**Bafilomycin A1 added to ULK1 and Vps34 inhibition in mixed mouse forebrain cultures**

Mixed neuron-glia cultures from mouse forebrain were treated with a ULK1 inhibitor and the Vps34 inhibitor SAR405, either alone or together with bafilomycin A1. ULK1 and Vps34 are kinases needed to start building autophagosomes. Bafilomycin A1 blocks the vacuolar H+-ATPase, so lysosomes cannot acidify and lysosomal degradation stops. The comparison therefore isolates the effect of lysosomal inhibition in cells whose autophagy initiation is already blocked.

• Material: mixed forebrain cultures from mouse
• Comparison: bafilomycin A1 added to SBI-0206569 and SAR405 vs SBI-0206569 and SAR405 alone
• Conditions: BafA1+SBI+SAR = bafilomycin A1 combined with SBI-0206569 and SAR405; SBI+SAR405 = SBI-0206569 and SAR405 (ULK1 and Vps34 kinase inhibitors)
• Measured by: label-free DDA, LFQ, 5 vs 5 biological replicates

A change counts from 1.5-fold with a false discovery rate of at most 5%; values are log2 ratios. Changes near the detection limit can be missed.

Of 3302 proteins compared, 5 were higher and 4 lower in “BafA1+SBI+SAR” than in “SBI+SAR405”.

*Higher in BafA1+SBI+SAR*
• Sparcl1, SPARC-like protein 1 [+1.7, 5/5 agree]
• Rbx1, E3 ubiquitin-protein ligase RBX1 [+1.4, 4/4 agree]
• Cst3, Cystatin-C [+1.4, 5/5 agree]
• Cx3cl1, Fractalkine [+1.3, 5/5 agree]
• Aplp2, Amyloid beta precursor like protein 2 [+0.8, 5/5 agree]

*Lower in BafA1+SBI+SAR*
• Ctsa, Lysosomal protective protein [-1.4, 5/5 agree]
• Ctsb, Cathepsin B [-1.0, 5/5 agree]
• Rps10, Small ribosomal subunit protein eS10 [-0.7, 4/4 agree]
• Psap, Prosaposin [-0.6, 5/5 agree]

A handful of proteins passed the significance test. The secreted or endolysosomally trafficked proteins SPARC-like protein 1, cystatin-C, fractalkine and APLP2 rose, while the lysosomal proteins cathepsin A, cathepsin B and prosaposin fell. This fits a change in lysosomal function and trafficking that does not depend on autophagosome formation.